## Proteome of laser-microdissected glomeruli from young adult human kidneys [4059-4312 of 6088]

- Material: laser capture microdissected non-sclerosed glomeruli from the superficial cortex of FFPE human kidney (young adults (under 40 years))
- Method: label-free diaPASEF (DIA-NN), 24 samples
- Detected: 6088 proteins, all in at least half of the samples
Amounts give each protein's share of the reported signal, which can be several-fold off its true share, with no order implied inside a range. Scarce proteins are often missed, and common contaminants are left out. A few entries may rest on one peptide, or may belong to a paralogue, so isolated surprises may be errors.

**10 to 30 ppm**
gene name	protein id	protein
ABCC2	Q92887	ATP-binding cassette sub-family C member 2
ABLIM1	O14639	Actin-binding LIM protein 1
ACAD10	Q6JQN1	Acyl-CoA dehydrogenase family member 10
ACADL	P28330	Long-chain specific acyl-CoA dehydrogenase, mitochondrial
ACOT11	Q8WXI4	Acyl-coenzyme A thioesterase 11
ADD2	P35612	Beta-adducin
ADSS1	Q8N142	Adenylosuccinate synthetase isozyme 1
AHCTF1	Q8WYP5	Protein ELYS
AKAP17A	Q02040	A-kinase anchor protein 17A
AKAP9	Q99996	A-kinase anchor protein 9
AKT1	P31749	RAC-alpha serine/threonine-protein kinase
AKT2	P31751	RAC-beta serine/threonine-protein kinase
ALG1	Q9BT22	Chitobiosyldiphosphodolichol beta-mannosyltransferase
ALKBH5	Q6P6C2	RNA demethylase ALKBH5
AMFR	Q9UKV5	E3 ubiquitin-protein ligase AMFR
ANKMY2	Q8IV38	Ankyrin repeat and MYND domain-containing protein 2
ANKRD44	Q8N8A2	Serine/threonine-protein phosphatase 6 regulatory ankyrin repeat subunit B
ANKS4B	Q8N8V4	Ankyrin repeat and SAM domain-containing protein 4B
ANXA13	P27216	Annexin A13
APIP	Q96GX9	Methylthioribulose-1-phosphate dehydratase
ARFIP2	P53365	Arfaptin-2
ARHGAP12	Q8IWW6	Rho GTPase-activating protein 12
ARHGAP31	Q2M1Z3	Rho GTPase-activating protein 31
ARHGAP35	Q9NRY4	Rho GTPase-activating protein 35
ARHGEF11	O15085	Rho guanine nucleotide exchange factor 11
ARID1A	O14497	AT-rich interactive domain-containing protein 1A
ARMCX3	Q9UH62	Armadillo repeat-containing X-linked protein 3
ARRDC1	Q8N5I2	Arrestin domain-containing protein 1
ARSA	P15289	Arylsulfatase A
ASCC2	Q9H1I8	Activating signal cointegrator 1 complex subunit 2
BAD	Q92934	Bcl2-associated agonist of cell death
BAG2	O95816	BAG family molecular chaperone regulator 2
BAK1	Q16611	Bcl-2 homologous antagonist/killer
BBS2	Q9BXC9	BBSome complex member BBS2
BCL2L2	Q92843	Bcl-2-like protein 2
BECN1	Q14457	Beclin-1
BET1L	Q9NYM9	BET1-like protein
BMPR2	Q13873	Bone morphogenetic protein receptor type-2
BRCC3	P46736	Lys-63-specific deubiquitinase BRCC36
BRD4	O60885	Bromodomain-containing protein 4
C11orf98	E9PRG8	Uncharacterized protein C11orf98
CABLES1	Q8TDN4	CDK5 and ABL1 enzyme substrate 1
CACNA1G	O43497	Voltage-dependent T-type calcium channel subunit alpha-1G
CAMK2G	Q13555	Calcium/calmodulin-dependent protein kinase type II subunit gamma
CAMSAP2	Q08AD1	Calmodulin-regulated spectrin-associated protein 2
CARMIL1	Q5VZK9	F-actin-uncapping protein LRRC16A
CDH11	P55287	Cadherin-11
CDK2	P24941	Cyclin-dependent kinase 2
CERS6	Q6ZMG9	Ceramide synthase 6
CERT1	Q9Y5P4	Ceramide transfer protein
CHCHD6	Q9BRQ6	MICOS complex subunit MIC25
CHMP4A	Q9BY43	Charged multivesicular body protein 4a
CHMP7	Q8WUX9	Charged multivesicular body protein 7
CHPT1	Q8WUD6	Cholinephosphotransferase 1
CLDN12	P56749	Claudin-12
CNNM3	Q8NE01	Metal transporter CNNM3
CNPY3	Q9BT09	Protein canopy homolog 3
COG2	Q14746	Conserved oligomeric Golgi complex subunit 2
COQ6	Q9Y2Z9	Ubiquinone biosynthesis monooxygenase COQ6, mitochondrial
COX20	Q5RI15	Cytochrome c oxidase assembly protein COX20, mitochondrial
CRBN	Q96SW2	Protein cereblon
CRTC2	Q53ET0	CREB-regulated transcription coactivator 2
CTDSP1	Q9GZU7	Carboxy-terminal domain RNA polymerase II polypeptide A small phosphatase 1
CYP51A1	Q16850	Lanosterol 14-alpha demethylase
DAB2IP	Q5VWQ8	Disabled homolog 2-interacting protein
DDX18	Q9NVP1	ATP-dependent RNA helicase DDX18
DHX29	Q7Z478	ATP-dependent RNA helicase DHX29
DKC1	O60832	H/ACA ribonucleoprotein complex subunit DKC1
DNAJC1	Q96KC8	DnaJ homolog subfamily C member 1
DNAJC9	Q8WXX5	DnaJ homolog subfamily C member 9
DSG2	Q14126	Desmoglein-2
DTNA	Q9Y4J8	Dystrobrevin alpha
EIF2B2	P49770	Translation initiation factor eIF2B subunit beta
EIF4G3	O43432	Eukaryotic translation initiation factor 4 gamma 3
ELMO1	Q92556	Engulfment and cell motility protein 1
ERGIC3	Q9Y282	Endoplasmic reticulum-Golgi intermediate compartment protein 3
EXOSC3	Q9NQT5	Exosome complex component RRP40
FAM107B	Q9H098	Protein FAM107B
FAM120C	Q9NX05	Constitutive coactivator of PPAR-gamma-like protein 2
FAM136A	Q96C01	Protein FAM136A
FAM168A	Q92567	Protein FAM168A
FARS2	O95363	Phenylalanine--tRNA ligase, mitochondrial
FHOD1	Q9Y613	FH1/FH2 domain-containing protein 1
FNTB	P49356	Protein farnesyltransferase subunit beta
FRYL	O94915	Protein furry homolog-like
FRZB	Q92765	Secreted frizzled-related protein 3
GLYATL1	Q969I3	Glycine N-acyltransferase-like protein 1
GPAA1	O43292	GPI-anchor transamidase component GPAA1
GPT	P24298	Alanine aminotransferase 1
GPX8	Q8TED1	Probable glutathione peroxidase 8
GSK3A	P49840	Glycogen synthase kinase-3 alpha
GSTT2	P0CG29	Glutathione S-transferase theta-2
GTF3C2	Q8WUA4	General transcription factor 3C polypeptide 2
H1-1	Q02539	Histone H1.1
HAL	P42357	Histidine ammonia-lyase
HBQ1	P09105	Hemoglobin subunit theta-1
HDAC4	P56524	Histone deacetylase 4
HECTD3	Q5T447	E3 ubiquitin-protein ligase HECTD3
HIKESHI	Q53FT3	Protein Hikeshi
HMGN5	P82970	High mobility group nucleosome-binding domain-containing protein 5
HSDL1	Q3SXM5	Inactive hydroxysteroid dehydrogenase-like protein 1
IFI35	P80217	Interferon-induced 35 kDa protein
IGHV5-51	A0A0C4DH38	Immunoglobulin heavy variable 5-51
IGKV6-21	A0A0C4DH24	Immunoglobulin kappa variable 6-21
IKBKB	O14920	Inhibitor of nuclear factor kappa-B kinase subunit beta
IRF2BP2	Q7Z5L9	Interferon regulatory factor 2-binding protein 2
JMJD7	P0C870	Bifunctional peptidase and (3S)-lysyl hydroxylase JMJD7
KIF3A	Q9Y496	Kinesin-like protein KIF3A
KIF3B	O15066	Kinesin-like protein KIF3B
LDLRAP1	Q5SW96	Low density lipoprotein receptor adapter protein 1
LGMN	Q99538	Legumain
LRRC32	Q14392	Transforming growth factor beta activator LRRC32
LYN	P07948	Tyrosine-protein kinase Lyn
MAZ	P56270	Myc-associated zinc finger protein
MCC	P23508	Colorectal mutant cancer protein
MELTF	P08582	Melanotransferrin
METTL14	Q9HCE5	N(6)-adenosine-methyltransferase non-catalytic subunit METTL14
MFN2	O95140	Mitofusin-2
MFSD1	Q9H3U5	Lysosomal dipeptide transporter MFSD1
MGAT1	P26572	Alpha-1,3-mannosyl-glycoprotein 2-beta-N-acetylglucosaminyltransferase
MICAL1	Q8TDZ2	[F-actin]-monooxygenase MICAL1
MICALL1	Q8N3F8	MICAL-like protein 1
MINDY3	Q9H8M7	Ubiquitin carboxyl-terminal hydrolase MINDY-3
MIPEP	Q99797	Mitochondrial intermediate peptidase
MMP2	P08253	72 kDa type IV collagenase
MMP8	P22894	Neutrophil collagenase
MOCS3	O95396	Adenylyltransferase and sulfurtransferase MOCS3
MOV10	Q9HCE1	Helicase MOV-10
MPC1	Q9Y5U8	Mitochondrial pyruvate carrier 1
MRPL11	Q9Y3B7	Large ribosomal subunit protein uL11m
MRPL16	Q9NX20	Large ribosomal subunit protein uL16m
MRPL27	Q9P0M9	Large ribosomal subunit protein bL27m
MRPL3	P09001	Large ribosomal subunit protein uL3m
MRPL4	Q9BYD3	Large ribosomal subunit protein uL4m
MRPL53	Q96EL3	Large ribosomal subunit protein mL53
MRPS15	P82914	Small ribosomal subunit protein uS15m
MRPS26	Q9BYN8	Small ribosomal subunit protein mS26
MTHFS	P49914	5-formyltetrahydrofolate cyclo-ligase
MTMR12	Q9C0I1	Myotubularin-related protein 12
MTX3	Q5HYI7	Metaxin-3
NAA10	P41227	N-alpha-acetyltransferase 10
NAB2	Q15742	NGFI-A-binding protein 2
NFIC	P08651	Nuclear factor 1 C-type
NFU1	Q9UMS0	NFU1 iron-sulfur cluster scaffold homolog, mitochondrial
NIPBL	Q6KC79	Nipped-B-like protein
NKIRAS2	Q9NYR9	NF-kappa-B inhibitor-interacting Ras-like protein 2
NME7	Q9Y5B8	Nucleoside diphosphate kinase homolog 7
NOVA2	Q9UNW9	RNA-binding protein Nova-2
NPL	Q9BXD5	N-acetylneuraminate lyase
NT5C2	P49902	Cytosolic purine 5'-nucleotidase
NUBPL	Q8TB37	Iron-sulfur cluster transfer protein NUBPL
OGFR	Q9NZT2	Opioid growth factor receptor
OGT	O15294	UDP-N-acetylglucosamine--peptide N-acetylglucosaminyltransferase 110 kDa subunit
OLFML1	Q6UWY5	Olfactomedin-like protein 1
OSBPL10	Q9BXB5	Oxysterol-binding protein-related protein 10
PAAF1	Q9BRP4	Proteasomal ATPase-associated factor 1
PACS2	Q86VP3	Phosphofurin acidic cluster sorting protein 2
PARVB	Q9HBI1	Beta-parvin
PCTP	Q9UKL6	Phosphatidylcholine transfer protein
PDK3	Q15120	[Pyruvate dehydrogenase (acetyl-transferring)] kinase isozyme 3, mitochondrial
PDZD11	Q5EBL8	PDZ domain-containing protein 11
PELP1	Q8IZL8	Proline-, glutamic acid- and leucine-rich protein 1
PES1	O00541	Pescadillo homolog
PHC2	Q8IXK0	Polyhomeotic-like protein 2
PHYH	O14832	Phytanoyl-CoA dioxygenase, peroxisomal
PHYKPL	Q8IUZ5	5-phosphohydroxy-L-lysine phospho-lyase
PIH1D1	Q9NWS0	PIH1 domain-containing protein 1
PKIG	Q9Y2B9	cAMP-dependent protein kinase inhibitor gamma
PLCG1	P19174	1-phosphatidylinositol 4,5-bisphosphate phosphodiesterase gamma-1
PLEKHA1	Q9HB21	Pleckstrin homology domain-containing family A member 1
PLEKHA6	Q9Y2H5	Pleckstrin homology domain-containing family A member 6
PLS1	Q14651	Plastin-1
PLSCR3	Q9NRY6	Phospholipid scramblase 3
PLXNB1	O43157	Plexin-B1
PNKD	Q8N490	Probable thioesterase PNKD
PNPLA8	Q9NP80	Calcium-independent phospholipase A2-gamma
PPIF	P30405	Peptidyl-prolyl cis-trans isomerase F, mitochondrial
PPIL3	Q9H2H8	Peptidyl-prolyl cis-trans isomerase-like 3
PPP1R8	Q12972	Nuclear inhibitor of protein phosphatase 1
PPP2R2D	Q66LE6	Serine/threonine-protein phosphatase 2A 55 kDa regulatory subunit B delta isoform
PPP3R1	P63098	Calcineurin subunit B type 1
PRH1	P02810	Salivary acidic proline-rich phosphoprotein 1/2
PRP4K	Q13523	Serine/threonine-protein kinase PRP4 homolog
PRPS2	P11908	Ribose-phosphate pyrophosphokinase 2
PRSS23	O95084	Serine protease 23
PRXL2B	Q8TBF2	Prostamide/prostaglandin F synthase
PTPRC	P08575	Receptor-type tyrosine-protein phosphatase C
RABAC1	Q9UI14	Prenylated Rab acceptor protein 1
RANBP9	Q96S59	Ran-binding protein 9
RBBP7	Q16576	Histone-binding protein RBBP7
RBM22	Q9NW64	Pre-mRNA-splicing factor RBM22
RIT1	Q92963	GTP-binding protein Rit1
RMC1	Q96DM3	Regulator of MON1-CCZ1 complex
RNASE6	Q93091	Ribonuclease K6
RNF14	Q9UBS8	E3 ubiquitin-protein ligase RNF14
ROBO2	Q9HCK4	Roundabout homolog 2
RPA3	P35244	Replication protein A 14 kDa subunit
RPRD1A	Q96P16	Regulation of nuclear pre-mRNA domain-containing protein 1A
RPS6KB1	P23443	Ribosomal protein S6 kinase beta-1
RPTOR	Q8N122	Regulatory-associated protein of mTOR
RRP12	Q5JTH9	RRP12-like protein
RTF1	Q92541	RNA polymerase-associated protein RTF1 homolog
SCGB1D2	O95969	Secretoglobin family 1D member 2
SCO2	O43819	Protein SCO2 homolog, mitochondrial
SCPEP1	Q9HB40	Retinoid-inducible serine carboxypeptidase
SDF4	Q9BRK5	45 kDa calcium-binding protein
SELENOS	Q9BQE4	Selenoprotein S
SERPINA12	Q8IW75	Serpin A12
SETD3	Q86TU7	Actin-histidine N-methyltransferase
SETMAR	Q53H47	Histone-lysine N-methyltransferase SETMAR
SF3B5	Q9BWJ5	Splicing factor 3B subunit 5
SGPL1	O95470	Sphingosine-1-phosphate lyase 1
SIRT2	Q8IXJ6	NAD-dependent protein deacetylase sirtuin-2
SLC12A1	Q13621	Solute carrier family 12 member 1
SLC16A4	O15374	Monocarboxylate transporter 5
SLC27A4	Q6P1M0	Long-chain fatty acid transport protein 4
SLC2A2	P11168	Solute carrier family 2, facilitated glucose transporter member 2
SLC2A3	P11169	Solute carrier family 2, facilitated glucose transporter member 3
SLC37A4	O43826	Glucose-6-phosphate exchanger SLC37A4
SLC39A10	Q9ULF5	Zinc transporter ZIP10
SLC5A10	A0PJK1	Sodium/mannose cotransporter SLC5A10
SOS1	Q07889	Son of sevenless homolog 1
SOWAHC	Q53LP3	Ankyrin repeat domain-containing protein SOWAHC
SPATS2L	Q9NUQ6	SPATS2-like protein
SPIN1	Q9Y657	Spindlin-1
SPTLC1	O15269	Serine palmitoyltransferase 1
STAG1	Q8WVM7	Cohesin subunit SA-1
STON2	Q8WXE9	Stonin-2
STX2	P32856	Syntaxin-2
STX3	Q13277	Syntaxin-3
TACO1	Q9BSH4	Translational activator of cytochrome c oxidase 1
TANK	Q92844	TRAF family member-associated NF-kappa-B activator
TATDN1	Q6P1N9	Deoxyribonuclease TATDN1
TBC1D1	Q86TI0	TBC1 domain family member 1
THYN1	Q9P016	Thymocyte nuclear protein 1
TMEM106B	Q9NUM4	Transmembrane protein 106B
TMEM184C	Q9NVA4	Transmembrane protein 184C
TMEM214	Q6NUQ4	Transmembrane protein 214
TMEM263	Q8WUH6	Transmembrane protein 263
TPRN	Q4KMQ1	Taperin
TRAPPC10	P48553	Trafficking protein particle complex subunit 10
TRIM5	Q9C035	Tripartite motif-containing protein 5
TRPM4	Q8TD43	Transient receptor potential cation channel subfamily M member 4
UEVLD	Q8IX04	Ubiquitin-conjugating enzyme E2 variant 3
UPB1	Q9UBR1	Beta-ureidopropionase
USP4	Q13107	Ubiquitin carboxyl-terminal hydrolase 4
VCAN	P13611	Versican core protein
VPS41	P49754	Vacuolar protein sorting-associated protein 41 homolog
VPS53	Q5VIR6	Vacuolar protein sorting-associated protein 53 homolog
WT1	P19544	Wilms tumor protein
WWTR1	Q9GZV5	WW domain-containing transcription regulator protein 1
ZC2HC1A	Q96GY0	Zinc finger C2HC domain-containing protein 1A
ZNF638	Q14966	Zinc finger protein 638
ZSCAN18	Q8TBC5	Zinc finger and SCAN domain-containing protein 18